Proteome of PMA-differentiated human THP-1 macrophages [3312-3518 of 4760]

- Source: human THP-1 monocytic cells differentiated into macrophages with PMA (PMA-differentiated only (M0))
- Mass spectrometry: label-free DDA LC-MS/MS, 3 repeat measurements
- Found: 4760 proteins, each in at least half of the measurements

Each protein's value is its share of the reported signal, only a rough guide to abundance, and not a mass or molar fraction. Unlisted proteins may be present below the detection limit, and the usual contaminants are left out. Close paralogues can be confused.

C-C motif chemokine 3 (CCL3): 8.4 ppm; Angio-associated migratory cell protein (AAMP): 8.4 ppm; Large ribosomal subunit protein uL14m (MRPL14): 8.4 ppm; Large ribosomal subunit protein mL66 (MRPS18A): 8.4 ppm; Peroxisomal bifunctional enzyme (EHHADH): 8.4 ppm; Copine-8 (CPNE8): 8.4 ppm; DNA-directed RNA polymerases I, II, and III subunit RPABC5 (POLR2L): 8.4 ppm; Armadillo repeat-containing protein 6 (ARMC6): 8.3 ppm; Adhesion G protein-coupled receptor E2 (ADGRE2): 8.3 ppm; Putative nucleoside diphosphate kinase (NME2P1): 8.3 ppm; L-serine dehydratase/L-threonine deaminase (SDS): 8.3 ppm; Rab GTPase-activating protein 1 (RABGAP1): 8.3 ppm.
Golgi integral membrane protein 4 (GOLIM4): 8.3 ppm; Translocating chain-associated membrane protein 1 (TRAM1): 8.3 ppm; Protein scribble homolog (SCRIB): 8.3 ppm; Acetyl-coenzyme A transporter 1 (SLC33A1): 8.3 ppm; 6-phosphofructo-2-kinase/fructose-2,6-bisphosphatase 4 (PFKFB4): 8.3 ppm; Peroxisomal membrane protein 11B (PEX11B): 8.3 ppm; Motile sperm domain-containing protein 2 (MOSPD2): 8.2 ppm; GPI-anchor transamidase component GPAA1 (GPAA1): 8.2 ppm; SH2B adapter protein 2 (SH2B2): 8.2 ppm; Mothers against decapentaplegic homolog 2 (SMAD2): 8.2 ppm; Geranylgeranyl transferase type-2 subunit beta (RABGGTB): 8.2 ppm; Exportin-4 (XPO4): 8.2 ppm.
Probable ATP-dependent RNA helicase DDX56 (DDX56): 8.2 ppm; Chromodomain-helicase-DNA-binding protein 1-like (CHD1L): 8.2 ppm; Small ribosomal subunit protein mS22 (MRPS22): 8.2 ppm; Forkhead box protein K1 (FOXK1): 8.2 ppm; DNA dC->dU-editing enzyme APOBEC-3G (APOBEC3G): 8.2 ppm; tRNA-dihydrouridine(47) synthase [NAD(P)(+)]-like (DUS3L): 8.2 ppm; Phosphoserine phosphatase (PSPH): 8.2 ppm; AN1-type zinc finger protein 6 (ZFAND6): 8.1 ppm; Mitochondrial antiviral-signaling protein (MAVS): 8.1 ppm; UPF0669 protein C6orf120 (C6orf120): 8.1 ppm; Heat shock factor protein 1 (HSF1): 8.1 ppm; Elongator complex protein 3 (ELP3): 8.1 ppm.
DDB1- and CUL4-associated factor 7 (DCAF7): 8.1 ppm; ERI1 exoribonuclease 3 (ERI3): 8 ppm; Transmembrane emp24 domain-containing protein 3 (TMED3): 8 ppm; Tetratricopeptide repeat protein 39B (TTC39B): 8 ppm; Bone marrow stromal antigen 2 (BST2): 8 ppm; Myotubularin-related protein 9 (MTMR9): 8 ppm; Unconventional myosin-Ib (MYO1B): 8 ppm; HLA class II histocompatibility antigen gamma chain (CD74): 8 ppm; DNA-directed RNA polymerases I, II, and III subunit RPABC3 (POLR2H): 8 ppm; Protein virilizer homolog (VIRMA): 8 ppm; NADH dehydrogenase [ubiquinone] 1 alpha subcomplex assembly factor 3 (NDUFAF3): 8 ppm; Developmentally-regulated GTP-binding protein 2 (DRG2): 8 ppm.
Agrin (AGRN): 8 ppm; Protein CREG1 (CREG1): 7.9 ppm; Transmembrane protein 214 (TMEM214): 7.9 ppm; NADPH oxidase 2 (CYBB): 7.9 ppm; Tyrosine-protein kinase Fes/Fps (FES): 7.9 ppm, found in 2 of 3; Adipose-secreted signaling protein (ADISSP): 7.9 ppm; Protein SSXT (SS18): 7.9 ppm; Mitogen-activated protein kinase kinase kinase 7 (MAP3K7): 7.9 ppm; Transmembrane protein 192 (TMEM192): 7.9 ppm; Gametocyte-specific factor 1 (GTSF1): 7.9 ppm; N-acetylgalactosamine kinase (GALK2): 7.9 ppm; Bifunctional UDP-N-acetylglucosamine 2-epimerase/N-acetylmannosamine kinase (GNE): 7.9 ppm.
Poly(rC)-binding protein 3 (PCBP3): 7.9 ppm; Schlafen family member 5 (SLFN5): 7.9 ppm; Vesicle transport protein GOT1B (GOLT1B): 7.8 ppm; Lysosomal dipeptide transporter MFSD1 (MFSD1): 7.8 ppm; Calcium uptake protein 1, mitochondrial (MICU1): 7.8 ppm; E3 ubiquitin-protein ligase RNF126 (RNF126): 7.8 ppm; CCR4-NOT transcription complex subunit 10 (CNOT10): 7.8 ppm; Golgi-resident adenosine 3',5'-bisphosphate 3'-phosphatase (BPNT2): 7.8 ppm; Ras-related protein Rab-9A (RAB9A): 7.8 ppm; Runt-related transcription factor 2 (RUNX2): 7.8 ppm; Beta-actin-like protein 2 (ACTBL2): 7.8 ppm; FAD synthase (FLAD1): 7.8 ppm.
Small integral membrane protein 20 (SMIM20): 7.8 ppm; Nuclear envelope pore membrane protein POM 121C (POM121C): 7.8 ppm; Argininosuccinate lyase (ASL): 7.8 ppm; Protein yippee-like 5 (YPEL5): 7.7 ppm; RPA-related protein RADX (RADX): 7.7 ppm; Transcription initiation factor IIE subunit beta (GTF2E2): 7.7 ppm; Glutamine amidotransferase-like class 1 domain-containing protein 1 (GATD1): 7.7 ppm; Methylsterol monooxygenase 1 (MSMO1): 7.7 ppm; Ataxin-7-like protein 3B (ATXN7L3B): 7.7 ppm; 3'-5' exoribonuclease 1 (ERI1): 7.7 ppm; Mitogen-activated protein kinase 9 (MAPK9): 7.7 ppm; Putative phospholipase B-like 2 (PLBD2): 7.7 ppm.
DNA polymerase delta subunit 2 (POLD2): 7.7 ppm; Craniofacial development protein 1 (CFDP1): 7.7 ppm; Kinetochore protein Spc24 (SPC24): 7.6 ppm; BRCA1-associated protein (BRAP): 7.6 ppm; Presenilin-1 (PSEN1): 7.6 ppm; Unconventional myosin-Ic (MYO1C): 7.6 ppm; Protein jagunal homolog 1 (JAGN1): 7.6 ppm; Protein FAM136A (FAM136A): 7.6 ppm; Titin (TTN): 7.6 ppm; Neutral amino acid transporter A (SLC1A4): 7.6 ppm; Steroid receptor RNA activator 1 (SRA1): 7.6 ppm; Transmembrane protein 65 (TMEM65): 7.5 ppm.
Large ribosomal subunit protein bL17m (MRPL17): 7.5 ppm; Osteopetrosis-associated transmembrane protein 1 (OSTM1): 7.5 ppm; Tropomyosin beta chain (TPM2): 7.5 ppm; Peroxisomal 2,4-dienoyl-CoA reductase [(3E)-enoyl-CoA-producing] (DECR2): 7.5 ppm; Polyamine-transporting ATPase 13A3 (ATP13A3): 7.5 ppm; EKC/KEOPS complex subunit TPRKB (TPRKB): 7.5 ppm; Large subunit GTPase 1 homolog (LSG1): 7.5 ppm; HLA class II histocompatibility antigen, DRB1 beta chain (HLA-DRB1): 7.4 ppm; M-phase phosphoprotein 8 (MPHOSPH8): 7.4 ppm; Interferon regulatory factor 7 (IRF7): 7.4 ppm; Rab11 family-interacting protein 5 (RAB11FIP5): 7.4 ppm; Ribosomal RNA-processing protein 8 (RRP8): 7.4 ppm.
B-cell lymphoma 6 protein (BCL6): 7.4 ppm; Cytosolic Fe-S cluster assembly factor NUBP2 (NUBP2): 7.4 ppm; TOX high mobility group box family member 4 (TOX4): 7.4 ppm; ADP-ribosylation factor-like protein 8A (ARL8A): 7.4 ppm; Phosphatidylinositol 3,4,5-trisphosphate-dependent Rac exchanger 1 protein (PREX1): 7.4 ppm; Ubiquilin-4 (UBQLN4): 7.4 ppm; Lysosomal acid phosphatase (ACP2): 7.4 ppm; RWD domain-containing protein 4 (RWDD4): 7.4 ppm; 5'-AMP-activated protein kinase subunit gamma-1 (PRKAG1): 7.4 ppm; Conserved oligomeric Golgi complex subunit 1 (COG1): 7.3 ppm; Nucleotide exchange factor SIL1 (SIL1): 7.3 ppm; Ataxin-2 (ATXN2): 7.3 ppm.
Casein kinase I isoform gamma-1 (CSNK1G1): 7.3 ppm; Protein sprouty homolog 2 (SPRY2): 7.3 ppm; Electron transfer flavoprotein-ubiquinone oxidoreductase, mitochondrial (ETFDH): 7.2 ppm; Dual specificity mitogen-activated protein kinase kinase 3 (MAP2K3): 7.2 ppm; HAUS augmin-like complex subunit 6 (HAUS6): 7.2 ppm; HEAT repeat-containing protein 5B (HEATR5B): 7.2 ppm; Spliceosome-associated protein CWC27 homolog (CWC27): 7.2 ppm; Tensin-1 (TNS1): 7.2 ppm; Proline-, glutamic acid- and leucine-rich protein 1 (PELP1): 7.2 ppm; Thymocyte nuclear protein 1 (THYN1): 7.2 ppm; G-protein coupled receptor 84 (GPR84): 7.2 ppm; SH3 and PX domain-containing protein 2B (SH3PXD2B): 7.2 ppm.
Phosphatidylinositol 3-kinase catalytic subunit type 3 (PIK3C3): 7.2 ppm; Protein Churchill (CHURC1): 7.1 ppm; Collagen alpha-1(VI) chain (COL6A1): 7.1 ppm; Mitogen-activated protein kinase kinase kinase 20 (MAP3K20): 7.1 ppm; WD repeat domain phosphoinositide-interacting protein 2 (WIPI2): 7.1 ppm; Phosphatidylinositol 4-kinase alpha (PI4KA): 7.1 ppm; Cell division cycle protein 23 homolog (CDC23): 7.1 ppm; Acyl-coenzyme A thioesterase 13 (ACOT13): 7.1 ppm; Bcl-2-like protein 1 (BCL2L1): 7.1 ppm; Very long chain fatty acid elongase 1 (ELOVL1): 7.1 ppm; DNA-directed RNA polymerases I, II, and III subunit RPABC2 (POLR2F): 7.1 ppm; Ankyrin repeat and LEM domain-containing protein 2 (ANKLE2): 7.1 ppm.
Splicing factor, suppressor of white-apricot homolog (SFSWAP): 7.1 ppm; Sphingosine-1-phosphate lyase 1 (SGPL1): 7 ppm; Coagulation factor XIII A chain (F13A1): 7 ppm; DNA ligase 3 (LIG3): 7 ppm; Fibronectin type III domain-containing protein 3B (FNDC3B): 7 ppm; N-alpha-acetyltransferase 25, NatB auxiliary subunit (NAA25): 7 ppm; Zinc finger CCCH domain-containing protein 13 (ZC3H13): 7 ppm; Probable ATP-dependent RNA helicase DDX60 (DDX60): 7 ppm; Migration and invasion enhancer 1 (MIEN1): 6.9 ppm; Esterase OVCA2 (OVCA2): 6.9 ppm; AT-rich interactive domain-containing protein 1B (ARID1B): 6.9 ppm; Small ribosomal subunit protein bS1m (MRPS28): 6.9 ppm.
Autophagy protein 5 (ATG5): 6.9 ppm; N-alpha-acetyltransferase 16, NatA auxiliary subunit (NAA16): 6.9 ppm; Apolipoprotein L2 (APOL2): 6.9 ppm; Small ribosomal subunit protein uS7m (MRPS7): 6.9 ppm; COMM domain-containing protein 8 (COMMD8): 6.9 ppm; ATPase family AAA domain-containing protein 3B (ATAD3B): 6.9 ppm; Biogenesis of lysosome-related organelles complex 1 subunit 1 (BLOC1S1): 6.9 ppm; Protein transport protein Sec23A (SEC23A): 6.9 ppm; Cytochrome P450 2S1 (CYP2S1): 6.9 ppm; Tetranectin (CLEC3B): 6.9 ppm; Ubiquinol-cytochrome c reductase complex assembly factor 2 (UQCC2): 6.8 ppm; Queuine tRNA-ribosyltransferase catalytic subunit 1 (QTRT1): 6.8 ppm.
Mesoderm induction early response protein 1 (MIER1): 6.8 ppm; GPI-anchor transamidase component PIGU (PIGU): 6.8 ppm; Coordinator of PRMT5 and differentiation stimulator (COPRS): 6.8 ppm; Golgi phosphoprotein 3-like (GOLPH3L): 6.8 ppm; Headcase protein homolog (HECA): 6.8 ppm; Phosphatidylinositol transfer protein alpha isoform (PITPNA): 6.8 ppm; Leucine-rich repeat flightless-interacting protein 2 (LRRFIP2): 6.8 ppm; Protein MON2 homolog (MON2): 6.8 ppm; Transmembrane protein 70, mitochondrial (TMEM70): 6.8 ppm; Probable JmjC domain-containing histone demethylation protein 2C (JMJD1C): 6.8 ppm; Small ribosomal subunit protein mS40 (MRPS18B): 6.8 ppm; Sialidase-1 (NEU1): 6.8 ppm.
Integrator complex subunit 1 (INTS1): 6.8 ppm; Large ribosomal subunit protein uL22m (MRPL22): 6.8 ppm; Ribosome biogenesis protein BMS1 homolog (BMS1): 6.8 ppm; Large ribosomal subunit protein mL43 (MRPL43): 6.8 ppm; N(6)-adenosine-methyltransferase catalytic subunit METTL3 (METTL3): 6.7 ppm; Ubiquitin-like protein 4A (UBL4A): 6.7 ppm; E3 ubiquitin-protein ligase UBR5 (UBR5): 6.7 ppm; F-box only protein 4 (FBXO4): 6.7 ppm; Mitotic spindle assembly checkpoint protein MAD2A (MAD2L1): 6.7 ppm; Metal regulatory transcription factor 1 (MTF1): 6.7 ppm; Eukaryotic peptide chain release factor GTP-binding subunit ERF3B (GSPT2): 6.7 ppm; Mitotic deacetylase-associated SANT domain protein (MIDEAS): 6.7 ppm.
Large ribosomal subunit protein mL50 (MRPL50): 6.7 ppm; Secernin-2 (SCRN2): 6.7 ppm; Protein S100-A8 (S100A8): 6.7 ppm; Protein furry homolog-like (FRYL): 6.6 ppm; Focal adhesion kinase 1 (PTK2): 6.6 ppm; Very long chain fatty acid elongase 5 (ELOVL5): 6.6 ppm; Cyclin-dependent kinase 9 (CDK9): 6.6 ppm; Vesicle-associated membrane protein 3 (VAMP3): 6.6 ppm; Uncharacterized protein KIAA2013 (KIAA2013): 6.6 ppm; Serum response factor-binding protein 1 (SRFBP1): 6.6 ppm; Cytosolic iron-sulfur assembly component 2B (CIAO2B): 6.6 ppm; Mortality factor 4-like protein 1 (MORF4L1): 6.6 ppm.
Aldehyde dehydrogenase X, mitochondrial (ALDH1B1): 6.6 ppm; Large ribosomal subunit protein mL62 (MRPL58): 6.6 ppm; Cytosolic iron-sulfur assembly component 2A (CIAO2A): 6.6 ppm.